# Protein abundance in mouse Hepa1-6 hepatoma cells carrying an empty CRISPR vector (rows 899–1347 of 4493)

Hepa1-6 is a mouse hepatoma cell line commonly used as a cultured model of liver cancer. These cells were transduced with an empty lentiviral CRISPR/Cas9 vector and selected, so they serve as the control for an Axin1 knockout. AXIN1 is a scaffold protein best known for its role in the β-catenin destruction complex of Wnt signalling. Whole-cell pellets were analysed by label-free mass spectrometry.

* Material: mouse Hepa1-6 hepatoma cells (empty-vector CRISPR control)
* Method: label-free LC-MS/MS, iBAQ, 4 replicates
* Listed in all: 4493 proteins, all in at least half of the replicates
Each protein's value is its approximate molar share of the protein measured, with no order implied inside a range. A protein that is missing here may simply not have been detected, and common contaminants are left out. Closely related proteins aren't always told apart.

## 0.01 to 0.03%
* 1810009A15Rik
* 2410015M20Rik
* 2810428I15Rik
* 28173550, septin-7 isoform 1
* 9630033F20Rik
* Abce1
* Abhd11
* Abhd14b
* Acaa2
* Acadm
* Acads
* Acat1
* Aco2
* Acsf2
* Actl6a
* Actn4
* Aga
* Agk
* Ahr
* AI597468
* Ak2
* Ak3
* Akr7a5
* Alg2
* Alg8
* Amacr
* Ap1s1
* Ap2s1
* Ap3s1
* Api5
* Armc1
* Armc10
* Arpp19
* Ash2l
* Asna1
* Asrgl1
* Atg3
* Atp2a2
* Avil
* Bag2
* BC005624
* Bcas2
* Bccip
* Bche
* Bcl10
* Bcl2l1
* Blmh
* Bola1
* Bre
* Bub3
* Bzw1
* Cab39
* Calcrl
* Cald1
* Cbr1
* Cbx5
* Ccbl2
* Ccdc124
* Ccdc43
* Ccdc55
* Ccnk
* Cd151
* Cda
* Cdh2
* Cdipt
* Cdkn2b
* Cdv3
* Cenpv
* Cfl2
* Chchd4
* Chmp1a
* Chmp3
* Cirbp
* Clec2f
* Clic4
* Clns1a
* Clptm1l
* Cltc
* Cnn2
* Cnpy4
* Cops7a
* Coro1c
* Cpne3
* Cpsf6
* Csnk2a1
* Ctps
* Ctsb
* Cyc1
* Cyp2s1
* Dars
* Dbnl
* Dbr1
* Dbt
* Dctn2
* Dctpp1
* Dcun1d1
* Ddah1
* Ddx21
* Ddx39
* Ddx3x
* Decr1
* Degs1
* Derl1
* Dhcr7
* Dhx36
* Diablo
* Dlat
* Dld
* Dnajb1
* Dnajc19
* Dnajc5
* Dnpep
* Dtymk
* Dusp3
* Ecscr
* Eef1e1
* Efhd2
* Eif2s2
* Eif3b
* Eif3d
* Eif3i
* Eif3l
* Eif3m
* Eif4b
* Eif4ebp1
* Elovl1
* Emd
* Enoph1
* Eps8l2
* Ergic1
* Erp29
* Erp44
* Etf1
* Etfb
* Exosc9
* Ezr
* F11r
* Fam162a
* Fam210a
* Fam63a
* Fam96b
* Fastkd2
* Fbxo6
* Fen1
* Fip1l1
* Frrs1
* Fubp1
* Fxn
* G6pdx
* Gar1
* Get4
* Gfer
* Ghitm
* Gins1
* Gipc2
* Glul
* Gmps
* Gna11
* Gnai2
* Gnas
* Gnpnat1
* Golga7
* Golm1
* Gpx8
* Grcc10
* Grwd1
* Gstcd
* H2-D1
* Hars
* Hat1
* Hdgf
* Hdhd2
* Hibadh
* Hmg20a
* Hmox2
* Hnrnpa3
* Hpcal1
* Hsd17b11
* Hspa4
* Htra2
* Iah1
* Idh3g
* Ifi30
* Igbp1
* Ilf2
* Impa2
* Impdh2
* Ipo7
* Itgb1
* Iws1
* Jag1
* Kbtbd2
* Khsrp
* Kif1b
* Lamtor3
* Lbr
* Lman2
* LOC101055828
* Luc7l2
* Lyar
* Lypla1
* Maff
* Mapk1
* Mapk3
* Matr3
* Mbnl1
* Mcfd2
* Mcm7
* Med21
* Mgat2
* Mien1
* Mob1a
* Morf4l2
* Mpdu1
* Mri1
* Mrpl18
* Mrpl2
* Mrpl21
* Mrpl40
* Mrpl43
* Mrpl48
* Mrpl49
* Mrps17
* Mrps18b
* Mrps33
* Mrps36
* Msn
* Mtdh
* Mybbp1a
* Naa10
* Naa50
* Nab2
* Ndfip1
* Ndfip2
* Ndrg1
* Ndufa3
* Ndufa6
* Ndufa8
* Ndufaf2
* Ndufs7
* Necap1
* Nenf
* Nip7
* Nipsnap1
* Nipsnap3b
* Nmt1
* Nop2
* Nptn
* Nqo2
* Ntmt1
* Nubp1
* Nubp2
* Nudt5
* Nup35
* Nupl1
* Oat
* Ola1
* Orc5
* Ovca2
* Pacsin2
* Pafah1b3
* Paip2
* Palmd
* Pbdc1
* Pbk
* Pcbp4
* Pcnp
* Pdcd10
* Pddc1
* Pdha1
* Pdhb
* Pdia4
* Pgrmc2
* Pik3r2
* Pir
* Plaur
* Plin3
* Pnp
* Polr1d
* Polr2h
* Polr2j
* Polr2l
* Ppap2b
* Ppcs
* Ppif
* Ppp1r11
* Ppp1r2
* Ppp3ca
* Prep
* Prkar1a
* Prkra
* Prkrip1
* Procr
* Prosc
* Psip1
* Psmc2
* Psmc3
* Psmc5
* Psmd1
* Psmd11
* Psmd12
* Psmd3
* Psmd6
* Psmd9
* Psme1
* Psme3
* Psmg3
* Psmg4
* Psph
* Ptar1
* Ptpmt1
* Ptrf
* Pttg1ip
* Pvr
* Pycr2
* Rab11b
* Rab18
* Rab31
* Rab5a
* Rab5b
* Rab5c
* Rae1
* Ralb
* Rap1b
* Rars
* Rbbp7
* Rbbp9
* Rbm12b2
* Rbm39
* Rcc1
* Rcn2
* Rdh11
* Rer1
* Rheb
* Rhog
* Rnf114
* Rnf128
* Rpa2
* Rpa3
* Rpf2
* Rrs1
* Rsu1
* Ruvbl2
* Sae1
* Sars
* Scamp2
* Scpep1
* Sde2
* Sdf2
* Sdha
* Sdhaf2
* Sdpr
* Sec61a1
* Sec62
* Selrc1
* Serpinb6b
* Sf3a2
* Sh3gl1
* Shmt1
* Sik3
* Sip1
* Slc1a4
* Slc25a1
* Slc25a10
* Slc25a24
* Slc26a2
* Slc30a7
* Slc35d1
* Slc9a3r1
* Slirp
* Smndc1
* Snap23
* Snapin
* Snd1
* Snrpb2
* Snx2
* Snx3
* Spag7
* Sra1
* Srm
* Srprb
* Srrm1
* Srsf6
* Srsf9
* Ssu72
* Stoml2
* Stra6
* Stt3a
* Stx5a
* Suclg2
* Syncrip
* Tacc2
* Tacc3
* Taf10
* Tars
* Tcea1
* Tecr
* Tes
* Tfam
* Tfg
* Tgm2
* Tigit
* Timm17a
* Tk1
* Tmed2
* Tmed5
* Tmed9
* Tmem165
* Tmx1
* Tnfaip8
* Tnfrsf19
* Trappc3
* Tsen15
* Tsen34
* Tst
* Tsta3
* U2surp
* Uba1
* Uba2
* Ube2g1
* Ube2g2
* Ube2r2
* Ube2z
* Ubfd1
* Ubl3
* Ubl4a
* Ubqln1
* Ufc1
* Ufd1l
* Uqcrc1
* Urm1
* Usp12
* Usp14
* Utp18
* Vamp5
* Vezf1
* Vil1
* Vps28
* Vps29
* Wbp2
* Wdr1
* Xrn2
* Yipf3
* Ykt6
* Zbtb8os
* Zdhhc5
* Zfp281
* Zfp444
* Zmpste24